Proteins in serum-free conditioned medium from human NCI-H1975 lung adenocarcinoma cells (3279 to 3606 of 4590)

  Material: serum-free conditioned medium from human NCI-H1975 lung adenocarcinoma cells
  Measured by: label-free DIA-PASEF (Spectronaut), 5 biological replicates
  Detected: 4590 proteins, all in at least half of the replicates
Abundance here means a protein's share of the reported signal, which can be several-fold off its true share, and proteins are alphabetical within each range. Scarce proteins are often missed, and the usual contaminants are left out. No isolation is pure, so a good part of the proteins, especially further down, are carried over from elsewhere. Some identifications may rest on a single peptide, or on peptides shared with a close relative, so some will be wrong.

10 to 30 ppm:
Lactosylceramide 4-alpha-galactosyltransferase (A4GALT): usual location: Golgi; Multidrug resistance-associated protein 1 (ABCC1): usual location: cell membrane and basolateral cell membrane; Broad substrate specificity ATP-binding cassette transporter ABCG2 (ABCG2): usual location: cell membrane and apical cell membrane; sn-1-specific diacylglycerol lipase ABHD11 (ABHD11): usual location: mitochondrion; Activity-dependent neuroprotector homeobox protein (ADNP): usual location: nucleus and chromosome; Protein argonaute-1 (AGO1): usual location: cytoplasm and p-body; Protein argonaute-2 (AGO2): usual location: cytoplasm and p-body; Anterior gradient protein 2 homolog (AGR2): usual location: secreted and endoplasmic reticulum; A-kinase anchor protein 8 (AKAP8): usual location: nucleus and nucleolus; A-kinase anchor protein 9 (AKAP9): usual location: Golgi and cytoplasm; Aldo-keto reductase family 1 member C3 (AKR1C3): usual location: cytoplasm; RAC-alpha serine/threonine-protein kinase (AKT1): usual location: cytoplasm and nucleus; Proline-rich AKT1 substrate 1 (AKT1S1): usual location: cytoplasm and cytosol; Retinaldehyde dehydrogenase 3 (ALDH1A3): usual location: cytoplasm; Aldehyde dehydrogenase, mitochondrial (ALDH2): usual location: mitochondrion; N-acetylglucosamine-6-phosphate deacetylase (AMDHD2); Rabankyrin-5 (ANKFY1): usual location: cytoplasm and endosome membrane; Ankyrin repeat and KH domain-containing protein 1 (ANKHD1): usual location: cytoplasm; AP-2 complex subunit sigma (AP2S1): usual location: cell membrane and membrane; AP-3 complex subunit mu-1 (AP3M1): usual location: Golgi and cytoplasmic vesicle membrane; RNA helicase aquarius (AQR): usual location: nucleus and nucleoplasm; ADP-ribosylation factor GTPase-activating protein 1 (ARFGAP1): usual location: cytoplasm and Golgi; ADP-ribosylation factor GTPase-activating protein 3 (ARFGAP3): usual location: cytoplasm and Golgi; Rho GTPase-activating protein 18 (ARHGAP18): usual location: cytoplasm; Rho GTPase-activating protein 35 (ARHGAP35): usual location: cytoplasm and cytoskeleton; Rho GTPase-activating protein 5 (ARHGAP5): usual location: cytoplasm and cell membrane; Rho guanine nucleotide exchange factor 7 (ARHGEF7): usual location: cell junction and focal adhesion.
Armadillo repeat-containing protein 6 (ARMC6); Arylsulfatase B (ARSB): usual location: lysosome and cell surface; Arf-GAP with SH3 domain, ANK repeat and PH domain-containing protein 1 (ASAP1): usual location: cytoplasm and membrane; V-type proton ATPase subunit D (ATP6V1D): usual location: membrane and cytoplasmic vesicle; B-cell CLL/lymphoma 7 protein family member B (BCL7B); Dehydrogenase/reductase SDR family member 6 (BDH2): usual location: cytoplasm; Neurotrophic factor BDNF precursor form (BDNF): usual location: secreted; Vesicle transport protein SEC20 (BNIP1): usual location: endoplasmic reticulum and mitochondrion; BolA-like protein 3 (BOLA3): usual location: mitochondrion; Bromodomain-containing protein 4 (BRD4): usual location: nucleus and chromosome; BSD domain-containing protein 1 (BSDC1); TATA-binding protein-associated factor 172 (BTAF1): usual location: nucleus; Butyrophilin subfamily 2 member A1 (BTN2A1/BTN2A2): usual location: membrane; 18S rRNA (guanine-N(7))-methyltransferase (BUD23): usual location: nucleus and nucleoplasm; Bystin (BYSL): usual location: cytoplasm and nucleus; Uncharacterized protein C1orf198 (C1orf198): usual location: cytoplasm; Splicing factor Cactin (CACTIN): usual location: nucleus and cytoplasm; Coiled-coil and C2 domain-containing protein 1B (CC2D1B): usual location: nucleus; Cell division cycle and apoptosis regulator protein 1 (CCAR1): usual location: cytoplasm and perinuclear region; Cyclin-H (CCNH): usual location: nucleus; Programmed cell death 1 ligand 1 (CD274): usual location: cell membrane and early endosome membrane; Cyclin-dependent kinase 12 (CDK12): usual location: nucleus; Cyclin-dependent kinase 4 (CDK4): usual location: cytoplasm and nucleus; CDKN2AIP N-terminal-like protein (CDKN2AIPNL); CCAAT/enhancer-binding protein zeta (CEBPZ): usual location: nucleus; Cilia- and flagella-associated protein 65 (CFAP65): usual location: cell projection and cilium; Complement factor D (CFD): usual location: secreted.
Chondroadherin (CHAD): usual location: secreted and extracellular space; Chromatin assembly factor 1 subunit B (CHAF1B): usual location: nucleus and cytoplasm; Chromosome alignment-maintaining phosphoprotein 1 (CHAMP1): usual location: nucleus and chromosome; Mitochondrial intermembrane space import and assembly protein 40 (CHCHD4): usual location: mitochondrion; Carbohydrate sulfotransferase 5 (CHST5/CHST6): usual location: Golgi; Cytoskeleton-associated protein 2-like (CKAP2L): usual location: cytoplasm and cytoskeleton; Cytoskeleton-associated protein 5 (CKAP5): usual location: cytoplasm and cytoskeleton; N-acylneuraminate cytidylyltransferase (CMAS): usual location: nucleus; CCR4-NOT transcription complex subunit 10 (CNOT10): usual location: cytoplasm and nucleus; Conserved oligomeric Golgi complex subunit 7 (COG7): usual location: Golgi; Collagen alpha-1(IX) chain (COL9A1): usual location: secreted and extracellular space; Ceruloplasmin (CP): usual location: secreted; Complexin-1 (CPLX1): usual location: cytoplasm and cytosol; Cyclic AMP-responsive element-binding protein 1 (CREB1): usual location: nucleus; Cytokine receptor-like factor 2 (CRLF2): usual location: cell membrane and secreted; Crooked neck-like protein 1 (CRNKL1): usual location: nucleus; Casein kinase II subunit beta (CSNK2B): usual location: nucleus; Cleavage stimulation factor subunit 2 tau variant (CSTF2T): usual location: nucleus; C-terminal-binding protein 2 (CTBP2): usual location: nucleus and synapse; Cullin-5 (CUL5): usual location: nucleus; DDB1- and CUL4-associated factor 11 (DCAF11); DDB1- and CUL4-associated factor 7 (DCAF7): usual location: cytoplasm and nucleus; Dynactin subunit 5 (DCTN5): usual location: cytoplasm and cytoskeleton; Probable ATP-dependent RNA helicase DDX23 (DDX23): usual location: nucleus and chromosome; DnaJ homolog subfamily C member 1 (DNAJC1): usual location: endoplasmic reticulum and nucleus; Dynamin-binding protein (DNMBP): usual location: cytoplasm and Golgi; Dual specificity protein phosphatase 12 (DUSP12): usual location: nucleus and cytoplasm.
Endothelin-converting enzyme 1 (ECE1): usual location: cell membrane; Ethylmalonyl-CoA decarboxylase (ECHDC1): usual location: cytoplasm and cytosol; Enoyl-CoA hydratase domain-containing protein 3, mitochondrial (ECHDC3): usual location: mitochondrion; Endothelial cell-specific chemotaxis regulator (ECSCR): usual location: cell membrane and cytoplasm; Eukaryotic translation initiation factor 2D (EIF2D): usual location: cytoplasm; Epsin-2 (EPN2): usual location: cytoplasm and cytoplasmic vesicle; Receptor tyrosine-protein kinase erbB-3 (ERBB3): usual location: cell membrane and secreted; ELKS/Rab6-interacting/CAST family member 1 (ERC1): usual location: cytoplasm and cytoskeleton; DNA excision repair protein ERCC-6-like (ERCC6L): usual location: chromosome and centromere; ESF1 homolog (ESF1): usual location: nucleus and nucleolus; Protein EVI2B (EVI2B): usual location: membrane; Envoplakin (EVPL): usual location: cell junction and desmosome; Exocyst complex component 1 (EXOC1): usual location: midbody and midbody ring; Exocyst complex component 3 (EXOC3): usual location: cytoplasm and perinuclear region; Exocyst complex component 5 (EXOC5): usual location: cytoplasm and midbody; Coagulation factor XIII A chain (F13A1): usual location: cytoplasm and secreted; Fas apoptotic inhibitory molecule 1 (FAIM): usual location: cytoplasm; Protein NOXP20 (FAM114A1): usual location: cytoplasm; F-box/LRR-repeat protein 18 (FBXL18); Fibroblast growth factor receptor 1 (FGFR1): usual location: cell membrane and nucleus; Peptidyl-prolyl cis-trans isomerase FKBP5 (FKBP5): usual location: cytoplasm and nucleus; FAD synthase (FLAD1): usual location: mitochondrion and cytoplasm; Flotillin-1 (FLOT1): usual location: cell membrane and endosome; Flotillin-2 (FLOT2): usual location: cell membrane and membrane; FRAS1-related extracellular matrix protein 2 (FREM2): usual location: cell membrane; Protein FRG1 (FRG1): usual location: nucleus and cajal body; pre-rRNA 2'-O-ribose RNA methyltransferase FTSJ3 (FTSJ3): usual location: nucleus and nucleolus.
GA-binding protein alpha chain (GABPA): usual location: nucleus; Golgi-specific brefeldin A-resistance guanine nucleotide exchange factor 1 (GBF1): usual location: Golgi and endoplasmic reticulum; Glutaryl-CoA dehydrogenase, mitochondrial (GCDH): usual location: mitochondrion; ADP-ribosylation factor-binding protein GGA3 (GGA3): usual location: Golgi and endosome membrane; Glutaredoxin-1 (GLRX): usual location: cytoplasm; Cytokine-like nuclear factor N-PAC (GLYR1): usual location: nucleus and chromosome; Geminin (GMNN): usual location: cytoplasm and nucleus; Golgi SNAP receptor complex member 2 (GOSR2): usual location: Golgi and endoplasmic reticulum; Glypican-4 (GPC4): usual location: cell membrane and secreted; GPN-loop GTPase 2 (GPN2); GRIP1-associated protein 1 (GRIPAP1): usual location: early endosome membrane and recycling endosome membrane; Glycogen synthase kinase-3 alpha (GSK3A); Glutathione S-transferase Mu 3 (GSTM3): usual location: cytoplasm; Glutathione S-transferase theta-2 (GSTT2/GSTT2B): usual location: cytoplasm and cytosol; Transcription initiation factor IIA subunit 1 (GTF2A1): usual location: nucleus; Transcription initiation factor IIA subunit 2 (GTF2A2): usual location: nucleus; General transcription factor IIF subunit 1 (GTF2F1): usual location: nucleus; General transcription factor 3C polypeptide 4 (GTF3C4): usual location: nucleus; General transcription factor 3C polypeptide 5 (GTF3C5): usual location: nucleus; GTP-binding protein 4 (GTPBP4): usual location: nucleus and nucleolus; Guanylate kinase (GUK1): usual location: photoreceptor inner segment and cytoplasm; Glucoside xylosyltransferase 1 (GXYLT1): usual location: membrane; Glycogen [starch] synthase, muscle (GYS1); Very-long-chain (3R)-3-hydroxyacyl-CoA dehydratase 3 (HACD3): usual location: endoplasmic reticulum; HEAT repeat-containing protein 1 (HEATR1): usual location: nucleus and nucleolus; Protein Hikeshi (HIKESHI): usual location: cytoplasm and cytosol; Homer protein homolog 3 (HOMER3): usual location: cytoplasm and postsynaptic density.
Heparan-sulfate 6-O-sulfotransferase 2 (HS6ST2): usual location: membrane; Hydroxysteroid dehydrogenase-like protein 2 (HSDL2): usual location: peroxisome and mitochondrion; Heat shock protein beta-8 (HSPB8): usual location: cytoplasm and nucleus; Alpha-L-iduronidase (IDUA): usual location: lysosome; Interleukin-6 (IL6): usual location: secreted; Inositol polyphosphate-5-phosphatase A (INPP5A): usual location: cell membrane and cell projection; Integrator complex subunit 13 (INTS13): usual location: nucleus and cytoplasm; Integrator complex subunit 3 (INTS3): usual location: nucleus and cytoplasm; Iron-sulfur cluster assembly 2 homolog, mitochondrial (ISCA2): usual location: mitochondrion; E3 ubiquitin-protein ligase Itchy homolog (ITCH): usual location: cell membrane and cytoplasm; Protein IWS1 homolog (IWS1): usual location: nucleus; Alpha-ketoglutarate dehydrogenase component 4 (KGD4): usual location: mitochondrion; Uncharacterized protein KIAA1143 (KIAA1143); Kinesin-like protein KIF15 (KIF15): usual location: cytoplasm and cytoskeleton; KRR1 small subunit processome component homolog (KRR1): usual location: nucleus and nucleolus; La-related protein 4B (LARP4B): usual location: cytoplasm and cytosol; Galectin-8 (LGALS8): usual location: cytoplasmic vesicle and cytoplasm; DNA ligase 1 (LIG1): usual location: nucleus; Lethal(2) giant larvae protein homolog 1 (LLGL1): usual location: early endosome membrane and Golgi; Leucine-rich repeat-containing protein 20 (LRRC20); Luc7-like protein 3 (LUC7L3): usual location: nucleus; Cation-dependent mannose-6-phosphate receptor (M6PR): usual location: lysosome; Mannosyl-oligosaccharide 1,2-alpha-mannosidase IB (MAN1A2): usual location: Golgi; Microtubule-associated protein 2 (MAP2): usual location: cytoplasm and cytoskeleton; MAP7 domain-containing protein 3 (MAP7D3): usual location: cytoplasm and cytoskeleton; MARVEL domain-containing protein 2 (MARVELD2): usual location: cell membrane and cell junction; Metallo-beta-lactamase domain-containing protein 1 (MBLAC1): usual location: cytoplasm and cytosol.
Myelin basic protein (MBP): usual location: myelin membrane and nucleus; Malonyl-CoA-acyl carrier protein transacylase, mitochondrial (MCAT): usual location: mitochondrion; MyoD family inhibitor domain-containing protein (MDFIC): usual location: nucleus and nucleolus; Male-enhanced antigen 1 (MEA1); Methyl-CpG-binding protein 2 (MECP2): usual location: nucleus; Mediator of RNA polymerase II transcription subunit 18 (MED18): usual location: nucleus; Multiple epidermal growth factor-like domains protein 9 (MEGF9): usual location: membrane; RNA N(6)-adenosine-methyltransferase METTL16 (METTL16): usual location: nucleus and cytoplasm; N(6)-adenosine-methyltransferase catalytic subunit METTL3 (METTL3): usual location: nucleus and cytoplasm; Uroporphyrinogen-III synthase (Mgu): usual location: cytoplasm and cytosol; Mesoderm induction early response protein 1 (MIER1): usual location: nucleus and cytoplasm; Target of rapamycin complex subunit LST8 (MLST8): usual location: lysosome and cytoplasm; Protein MON2 homolog (MON2): usual location: early endosome membrane; Double-strand break repair protein MRE11 (MRE11): usual location: nucleus and chromosome; Methylthioribose-1-phosphate isomerase (MRI1): usual location: nucleus and cytoplasm; Large ribosomal subunit protein uL1m (MRPL1): usual location: mitochondrion; DNA mismatch repair protein Msh6 (MSH6): usual location: nucleus and chromosome; Mesothelin (MSLN): usual location: cell membrane and Golgi; Metastasis-associated protein MTA1 (MTA1): usual location: nucleus and cytoplasm; Myosin-14 (MYH14); Unconventional myosin-Ie (MYO1E): usual location: cytoplasm and cytoskeleton; NAD kinase 2, mitochondrial (NADK2): usual location: mitochondrion; Nicotinate phosphoribosyltransferase (NAPRT): usual location: cytoplasm and cytosol; Nuclear cap-binding protein subunit 3 (NCBP3): usual location: nucleus and cytoplasm; Neutral cholesterol ester hydrolase 1 (NCEH1): usual location: cell membrane and microsome; NFU1 iron-sulfur cluster scaffold homolog, mitochondrial (NFU1): usual location: mitochondrion and cytoplasm; NHS-like protein 1 (NHSL1).
60S ribosome subunit biogenesis protein NIP7 homolog (NIP7): usual location: nucleus and nucleolus; Protein NipSnap homolog 3A (NIPSNAP3A): usual location: cytoplasm and cytosol; Probable aminopeptidase NPEPL1 (NPEPL1); Nucleoplasmin-3 (NPM3): usual location: nucleus and nucleolus; Nuclear receptor-binding factor 2 (NRBF2): usual location: nucleus and cytoplasm; NEDD8 ultimate buster 1 (NUB1): usual location: nucleus; Oxysterol-binding protein 2 (OSBP2): usual location: membrane and cytoplasmic vesicle; Proteasomal ATPase-associated factor 1 (PAAF1); Protein kinase C and casein kinase substrate in neurons protein 3 (PACSIN3): usual location: cytoplasm and cell membrane; Protein PALS2 (PALS2): usual location: membrane; Pyruvate carboxylase, mitochondrial (PC): usual location: mitochondrion; Pterin-4-alpha-carbinolamine dehydratase 2 (PCBD2); Pericentriolar material 1 protein (PCM1): usual location: cytoplasm and cytoskeleton; Proprotein convertase subtilisin/kexin type 9 (PCSK9): usual location: cytoplasm and secreted; Programmed cell death protein 2-like (PDCD2L); Pyruvate dehydrogenase phosphatase regulatory subunit, mitochondrial (PDPR): usual location: mitochondrion; Sister chromatid cohesion protein PDS5 homolog B (PDS5B): usual location: nucleus; Peflin (PEF1): usual location: cytoplasm and endoplasmic reticulum; Membrane-associated progesterone receptor component 2 (PGRMC2): usual location: membrane and nucleus; Phosphatidylinositol 4-phosphate 5-kinase type-1 alpha (PIP5K1A): usual location: cell membrane and cytoplasm; Pirin (PIR): usual location: nucleus and cytoplasm; 1-phosphatidylinositol 4,5-bisphosphate phosphodiesterase gamma-1 (PLCG1): usual location: cell projection and lamellipodium; GDP-fucose protein O-fucosyltransferase 2 (POFUT2): usual location: endoplasmic reticulum and Golgi; Polymerase delta-interacting protein 2 (POLDIP2): usual location: mitochondrion and nucleus; DNA-directed RNA polymerases I and III subunit RPAC2 (POLR1D): usual location: nucleus and nucleolus; DNA-directed RNA polymerase II subunit RPB9 (POLR2I): usual location: nucleus and nucleolus; RING-type E3 ubiquitin-protein ligase PPIL2 (PPIL2): usual location: nucleus.
Protein phosphatase 1F (PPM1F); Serine/threonine-protein phosphatase 1 regulatory subunit 10 (PPP1R10): usual location: nucleus and chromosome; Nuclear inhibitor of protein phosphatase 1 (PPP1R8): usual location: nucleus and cytoplasm; Serine/threonine-protein phosphatase 4 regulatory subunit 3A (PPP4R3A): usual location: cytoplasm and cytoskeleton; 5'-AMP-activated protein kinase subunit gamma-1 (PRKAG1); PRKR-interacting protein 1 (PRKRIP1): usual location: nucleus and nucleolus; Protein arginine N-methyltransferase 7 (PRMT7): usual location: cytoplasm and cytosol; Serine/threonine-protein kinase PRP4 homolog (PRP4K): usual location: nucleus and chromosome; Pre-mRNA-processing factor 39 (PRPF39): usual location: nucleus; Pumilio homolog 1 (PUM1): usual location: cytoplasm and p-body; Uncharacterized protein FLJ45252 (Q6ZSR9); Ras-related protein Rab-14 (RAB14): usual location: recycling endosome and early endosome membrane; Ras-related protein Rab-23 (RAB23): usual location: cell membrane and cytoplasm; Ras-related protein Rab-27B (RAB27B): usual location: membrane and late endosome; Ran-binding protein 10 (RANBP10): usual location: cytoplasm and cytosol; RanBP-type and C3HC4-type zinc finger-containing protein 1 (RBCK1); RNA-binding protein 26 (RBM26); RNA-binding protein 33 (RBM33): usual location: nucleus and cytoplasm; RNA-binding protein 7 (RBM7): usual location: nucleus and nucleoplasm; Retinol dehydrogenase 11 (RDH11): usual location: endoplasmic reticulum; RAB11-binding protein RELCH (RELCH): usual location: recycling endosome and Golgi; RalBP1-associated Eps domain-containing protein 1 (REPS1): usual location: membrane and clathrin-coated pit; Rho-related GTP-binding protein RhoF (RHOF): usual location: cell membrane and cytoplasm; Antiviral innate immune response receptor RIG-I (RIGI): usual location: cytoplasm and cell projection; Ribosomal oxygenase 2 (RIOX2): usual location: nucleus and nucleolus; Regulator of microtubule dynamics protein 3 (RMDN3): usual location: mitochondrion and cytoplasm; E3 ubiquitin-protein ligase RNF113A (RNF113A): usual location: nucleus.
E3 ubiquitin-protein ligase RNF114 (RNF114): usual location: cytoplasm and nucleus; E3 ubiquitin-protein ligase BRE1A (RNF20): usual location: nucleus; RING finger protein 214 (RNF214); E3 ubiquitin-protein ligase RNF25 (RNF25): usual location: cytoplasm; E3 ubiquitin-protein ligase BRE1B (RNF40): usual location: nucleus; RNA-binding protein with serine-rich domain 1 (RNPS1): usual location: nucleus and cytoplasm; Roundabout homolog 1 (ROBO1): usual location: cell membrane and cell projection; Ras-related GTP-binding protein A (RRAGA): usual location: cytoplasm and nucleus; Ribonucleoside-diphosphate reductase subunit M2 B (RRM2B): usual location: cytoplasm and nucleus; RRP12-like protein (RRP12): usual location: nucleus and nucleolus; RUN and FYVE domain-containing protein 1 (RUFY1): usual location: early endosome membrane; Specifically androgen-regulated gene protein (SARG): usual location: cytoplasm; Secretory carrier-associated membrane protein 1 (SCAMP1): usual location: Golgi and recycling endosome membrane; N-terminal kinase-like protein (SCYL1): usual location: cytoplasm and cytoskeleton; Nucleoporin SEH1 (SEH1L): usual location: chromosome and centromere; Splicing factor 3B subunit 5 (SF3B5): usual location: nucleus; Splicing factor, suppressor of white-apricot homolog (SFSWAP): usual location: nucleus; Small glutamine-rich tetratricopeptide repeat-containing protein beta (SGTB); SH2 domain-containing protein 4A (SH2D4A): usual location: cytoplasm; Endophilin-B1 (SH3GLB1): usual location: cytoplasm and Golgi; SH3 and PX domain-containing protein 2B (SH3PXD2B): usual location: cytoplasm and cell projection; Leucine-rich repeat protein SHOC-2 (SHOC2): usual location: cytoplasm and nucleus; Paired amphipathic helix protein Sin3a (SIN3A): usual location: nucleus and nucleolus; NAD-dependent protein deacetylase sirtuin-1 (SIRT1): usual location: nucleus and pml body; Superkiller complex protein 2 (SKIC2): usual location: nucleus and cytoplasm; Proton-coupled zinc antiporter SLC30A1 (SLC30A1): usual location: cell membrane and basolateral cell membrane; Zinc transporter ZIP6 (SLC39A6): usual location: cell membrane and cell projection.
Kanadaptin (SLC4A1AP): usual location: nucleus and cytoplasm; Anion exchange protein 2 (SLC4A2): usual location: apical cell membrane and basolateral cell membrane; Small acidic protein (SMAP); Sorting nexin-15 (SNX15): usual location: cytoplasm and membrane; SRSF protein kinase 2 (SRPK2): usual location: cytoplasm and nucleus; Protein phosphatase Slingshot homolog 3 (SSH3): usual location: cytoplasm and cytoskeleton; CMP-N-acetylneuraminate-beta-galactosamide-alpha-2,3-sialyltransferase 4 (ST3GAL4): usual location: Golgi and secreted; Beta-galactoside alpha-2,6-sialyltransferase 1 (ST6GAL1): usual location: Golgi and secreted; Signal transducer and activator of transcription 5A (STAT5A/STAT5B): usual location: cytoplasm and nucleus; Syntaxin-10 (STX10): usual location: Golgi; Syntaxin-8 (STX8): usual location: membrane; Supervillin (SVIL): usual location: cell membrane and cytoplasm; TBC1 domain family member 15 (TBC1D15): usual location: cytoplasm; TBC1 domain family member 22A (TBC1D22A); TBC1 domain family member 23 (TBC1D23): usual location: Golgi and cytoplasmic vesicle; TBC1 domain family member 5 (TBC1D5): usual location: endosome membrane and cytoplasmic vesicle; Transducin beta-like protein 2 (TBL2); TRPM8 channel-associated factor 1 (TCAF1): usual location: cell membrane; Tudor domain-containing protein 3 (TDRD3): usual location: cytoplasm and nucleus; Telomeric repeat-binding factor 2-interacting protein 1 (TERF2IP): usual location: nucleus and cytoplasm; Mitochondrial import inner membrane translocase subunit TIM44 (TIMM44): usual location: mitochondrion; Tight junction-associated protein 1 (TJAP1): usual location: Golgi and cell junction; Transducin-like enhancer protein 1 (TLE1): usual location: nucleus; Transmembrane 9 superfamily member 2 (TM9SF2): usual location: endosome membrane and Golgi; Transmembrane emp24 domain-containing protein 4 (TMED4): usual location: endoplasmic reticulum; Transportin-2 (TNPO2): usual location: cytoplasm and nucleus; TOM1-like protein 1 (TOM1L1): usual location: Golgi and endosome membrane.
Tonsoku-like protein (TONSL): usual location: nucleus and chromosome; Torsin-1A (TOR1A): usual location: endoplasmic reticulum and nucleus; Trophoblast glycoprotein (TPBG): usual location: cell membrane; E3 ubiquitin-protein ligase TRIM21 (TRIM21): usual location: cytoplasm and cytoplasmic vesicle; Transcription intermediary factor 1-alpha (TRIM24): usual location: nucleus and cytoplasm; Thyroid receptor-interacting protein 11 (TRIP11): usual location: Golgi and cytoplasm; Pachytene checkpoint protein 2 homolog (TRIP13); Pseudouridylate synthase TRUB1 (TRUB1): usual location: nucleus and cytoplasm; Tetratricopeptide repeat protein 5 (TTC5): usual location: nucleus and cytoplasm; Cytochrome b-c1 complex subunit 7 (UQCRB): usual location: mitochondrion; Cytochrome b-c1 complex subunit 2, mitochondrial (UQCRC2): usual location: mitochondrion; Unconventional prefoldin RPB5 interactor 1 (URI1): usual location: nucleus and cytoplasm; Deubiquitinating protein VCPIP1 (VCPIP1): usual location: nucleus and cytoplasm; Non-selective voltage-gated ion channel VDAC3 (VDAC3): usual location: mitochondrion and membrane; Vacuolar protein sorting-associated protein 11 homolog (VPS11): usual location: endosome and late endosome membrane; Vacuolar protein sorting-associated protein 26B (VPS26B): usual location: cytoplasm and membrane; Vacuolar protein sorting-associated protein 51 homolog (VPS51): usual location: Golgi and recycling endosome; WD repeat-containing protein 11 (WDR11): usual location: cytoplasm and cytoskeleton; WD repeat-containing protein 36 (WDR36): usual location: nucleus and nucleolus; WD repeat-containing protein 44 (WDR44): usual location: cytoplasm and cytosol; WD repeat domain phosphoinositide-interacting protein 3 (WDR45B): usual location: preautophagosomal structure and lysosome; WD repeat-containing protein 55 (WDR55): usual location: nucleus and nucleolus; WD repeat-containing protein 70 (WDR70); WD repeat-containing protein 75 (WDR75): usual location: nucleus and nucleolus; Wolframin (WFS1): usual location: endoplasmic reticulum and cytoplasmic vesicle; ATPase WRNIP1 (WRNIP1): usual location: nucleus and cytoplasm; Pre-mRNA-splicing regulator WTAP (WTAP): usual location: nucleus and nucleoplasm.
WW domain-containing transcription regulator protein 1 (WWTR1): usual location: nucleus and cytoplasm; Protein YIPF6 (YIPF6): usual location: Golgi; Zinc finger protein 638 (ZNF638): usual location: nucleus; Protein zwilch homolog (ZWILCH): usual location: chromosome and centromere.